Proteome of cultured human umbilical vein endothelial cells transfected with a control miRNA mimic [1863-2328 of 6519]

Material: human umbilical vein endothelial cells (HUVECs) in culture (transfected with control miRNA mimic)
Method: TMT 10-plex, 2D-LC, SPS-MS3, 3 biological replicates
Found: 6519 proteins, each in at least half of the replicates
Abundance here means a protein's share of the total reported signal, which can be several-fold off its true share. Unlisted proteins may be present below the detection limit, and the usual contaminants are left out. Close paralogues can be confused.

gene	amount (ppm)
TBRG4	78
TIMM13	78
MLEC	78
NXN	78
IDH3B	78
HYPK	78
AAK1	78
MRPS9	78
PPIH	77
NEMF	77
BCAS2	77
GPD2	77
ZHX3	77
DHX36	77
SMARCA4	77
PLXNA2	77
NDUFB10	77
POLR2E	77
LIG3	77
C11orf68	77
JAK1	76
PSMF1	76
TST	76
TPP1	76
AGK	76
MCRIP1	76
NOC3L	76
ELOC	76
SH3BP4	76
POLR1C	76
ADGRL4	76
PEDS1	76
HBS1L	76
CACNA2D1	76
DDT	76
SIPA1	75
MRPL39	75
LPCAT2	75
ZNF638	75
CHERP	75
FKBP2	75
ENSA	75
FLOT1	75
COX6B1	75
ECH1	75
PRRC1	75
ZNF207	75
CHMP4A	75
PIK3R4	75
GRIPAP1	75
RBM8A	75
SYMPK	75
ADPGK	75
CDC73	75
NDUFB11	75
ELP1	75
SUPT6H	75
RPF2	75
MAP2K2	75
FRYL	75
ENY2	74
ZFR	74
ASF1A	74
PTGS1	74
TMPO	74
EXOC3	74
GALK1	74
PRKACA	73
NUDCD3	73
MTOR	73
ADPRS	73
DDX24	73
CD63	73
CASP6	73
SART3	73
RUFY1	73
NELFE	73
EOGT	73
CLASP1	73
EDEM3	73
PUDP	73
NDUFA12	73
OXA1L	72
FOCAD	72
CEMIP2	72
COMMD3	72
CD276	72
CPSF2	72
LUC7L3	72
NUDT9	72
UBE4A	72
RABGGTA	72
BCCIP	72
TTC27	71
GMPPB	71
DAP3	71
DUSP23	71
DUSP3	71
FKBP15	71
RELL1	71
GIMAP8	71
PANK4	71
PPIC	71
UBE2V1	71
RRAS	71
ROPN1L	71
NCLN	71
CHTOP	71
KIFBP	71
H1-0	70
CRYZ	70
GIPC1	70
FAM114A2	70
SETD3	70
XPO7	70
TIE1	70
LACTB	70
AMPD2	70
CASP7	70
ELP3	70
NDUFA13	70
CIRBP	70
GTF2H1	70
POP1	70
ENAH	70
RPAP3	70
PPP6C	70
MPDU1	70
NOL6	70
VAC14	70
ARFIP1	69
ACAA1	69
CCDC88A	69
SHC1	69
NDRG3	69
EIF4E2	69
PKN1	69
ANKRD50	69
RPS6KA3	69
TOR1B	69
NOC2L	69
ACTR10	69
TIMM8A	69
EIF2B5	69
PWP1	69
TNPO3	69
WDR44	68
DCPS	68
LSM8	68
ARFGEF2	68
NDRG1	68
SEPTIN10	68
RSRC1	68
RRM2B	68
QRICH1	68
COMMD8	68
CPOX	68
TUBA1C	68
CELF1	68
ERLIN1	68
ATG7	68
TRAPPC3	67
NUP107	67
CUTA	67
MRPL46	67
SYAP1	67
RHOG	67
YME1L1	67
MEMO1	67
TMED5	67
LSM3	67
ATAD3B	67
FBN1	67
NPC1	67
ATG3	67
MRPL24	66
VPS18	66
RETSAT	66
ATP2B4	66
IMPDH1	66
PARP14	66
AARSD1	66
PPP2R5E	66
EFL1	66
RAB3GAP1	66
NOC4L	66
PPIE	66
DIMT1	66
NCK1	66
MRPL1	65
NUP62	65
PRPSAP1	65
NDUFS8	65
PRKAA1	65
ATP13A1	65
SQOR	65
NDUFA6	65
NEK7	65
PTRHD1	65
VPS35L	65
APEH	65
AKAP13	65
MSH6	64
POFUT2	64
HDAC1	64
FNTA	64
FNDC3A	64
ZC3H14	64
NHERF1	64
MAPK14	64
CTTNBP2NL	64
DNASE2	64
STX3	64
B2M	64
VPS33A	64
PDP1	64
EPN1	64
PLRG1	64
TMEM33	64
STRN	63
SELENOF	63
RWDD1	63
ARFGAP2	63
AQR	63
BUD31	63
DENR	63
NEXN	63
GSDMD	63
CYB5A	63
FBLN1	63
BAZ1B	63
PPP3CA	63
TRIP11	63
CHMP5	63
MYG1	63
CYRIA	63
PRKAR2B	62
ITGA6	62
DAPK3	62
RAB1B	62
C3orf38	62
SDF2L1	62
BCL2L13	62
STAT6	62
PIN4	62
UBE3C	62
USP13	62
ANO6	62
HMBS	62
ASCC2	61
CCDC22	61
RRP1B	61
CUL4A	61
PAF1	61
TMX2	61
NUP188	61
DNAAF5	61
INPPL1	61
RPS26	61
WDFY3	61
PPCS	61
PAIP2	61
MRPL4	61
NDUFS4	61
RFC4	61
WDR75	61
PGP	61
DCP1A	61
STK10	61
TBCE	61
EIF2B2	61
NAV1	61
RAB5B	61
ATP5MF	61
AIDA	60
SRP19	60
DPY30	60
HIBADH	60
ELOVL1	60
EML1	60
HMGCL	60
MRPL17	60
LUC7L	60
ALDH16A1	60
HSBP1	60
PYCR1	60
TCAF2	60
PTPRE	59
GNPNAT1	59
DCXR	59
DIP2B	59
MPI	59
NT5DC1	59
CYB5B	59
LARP4B	59
CBX1	59
NUP88	59
NDUFS7	59
MICU1	59
GJA1	59
NT5C3A	59
NOP14	59
HNRNPH2	58
TRIM47	58
COMMD9	58
ACOX3	58
VPS16	58
UBLCP1	58
RPA2	58
DERA	58
XPO4	58
PTGFRN	58
MCU	58
THUMPD1	58
LSG1	58
CHMP1B	58
STK24	58
EML4	58
OSTC	58
P3H3	57
SEC24B	57
FLT1	57
GTF2E1	57
MRPL45	57
RAB23	57
MOB4	57
CCDC154	57
DNAJC2	57
TRIM22	57
THOC2	57
QDPR	57
MRPS2	57
IER3IP1	57
HAT1	57
CLEC14A	57
FN3KRP	57
RRS1	57
TMED7	56
FKBP14	56
MPHOSPH10	56
PRKCA	56
CD81	56
NUBP2	56
VPS28	56
COPG2	56
BCR	56
STUB1	56
HSDL2	56
RBX1	56
ERGIC3	56
MRPS31	56
PRPF4	56
ESYT2	56
ATP6V1G1	56
EIF2B3	56
ELP2	56
RANBP6	56
VTA1	56
SCAMP3	56
SNX5	56
MYD88	56
WBP11	55
GMPR2	55
FAM136A	55
VPS4A	55
USP48	55
DCTPP1	55
SLC25A11	55
NDUFA4	55
ARHGEF7	55
GLYR1	55
MTR	55
ALDOC	55
FIP1L1	55
MRPL44	55
MMUT	55
MYO1E	55
MTX1	55
SRGAP2	55
FHIP2A	55
VAMP5	55
VPS33B	55
NELFB	55
TBCB	55
DNAJC11	54
TAPBP	54
SLC25A1	54
UBAP2	54
SLC25A12	54
KPNA6	54
CFAP20	54
CSTF3	54
MYL6B	54
AACS	54
CPSF7	54
WDR12	54
MRPL28	54
HK2	54
HDGFL2	54
WDR36	54
UBE2R2	54
ZNF598	54
PGAM5	54
RPL26	54
PLAUR	54
TMEM165	54
PLAU	54
UFM1	54
AFDN	53
CWC15	53
ZC3H18	53
RTCA	53
RNF20	53
ACSL1	53
ARGLU1	53
SMARCC1	53
LRBA	53
HTATIP2	53
SYNJ2BP	53
ZRANB2	53
RAB21	53
PRPS1	53
STRN4	53
NFKB1	53
NDUFAF4	53
PDPR	53
BACC1	53
WDR3	53
NPM3	53
RAB5A	52
LMAN2L	52
TOR1A	52
RBBP4	52
CHMP3	52
KIF2A	52
RABEP1	52
CIAO1	52
KIF13B	52
SNRPC	52
MLKL	52
Q6ZSR9	52
PPP1CB	52
WDR18	52
MRPS5	52
MAVS	52
AKAP9	52
SUMO1	52
CARD11	52
CNOT7	52
RAB8A	52
ELMO2	52
GNA11	51
DCTN6	51
SASH1	51
HSPB8	51
SCYL2	51
TMEM109	51
TEK	51
NBAS	51
SNRK	51
PEX19	51
HTT	51
BCAP29	51
DENND4C	51
NCAPG	51
ACOT13	51